CDH5, Cadherin-5, Equus caballus [ENSECAP00000016350]

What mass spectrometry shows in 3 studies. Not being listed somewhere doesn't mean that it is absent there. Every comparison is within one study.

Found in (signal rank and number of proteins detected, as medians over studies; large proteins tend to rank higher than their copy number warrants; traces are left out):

- superficial digital flexor tendon  #900 of 4600 (1 study)
- common digital extensor tendon  #870 of 3800 (1 study)
- deep digital flexor tendon  #1000 of 3900 (1 study)
- right atrium  #2800 of 4800 (1 study)
- left atrium  #2800 of 4500 (1 study)
- left ventricle  #2900 of 4500 (1 study)
- right ventricle  #3000 of 4600 (1 study)

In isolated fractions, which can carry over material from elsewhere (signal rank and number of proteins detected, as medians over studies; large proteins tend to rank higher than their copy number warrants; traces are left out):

- blood plasma, depleted of abundant proteins  #200 of 930 (1 study)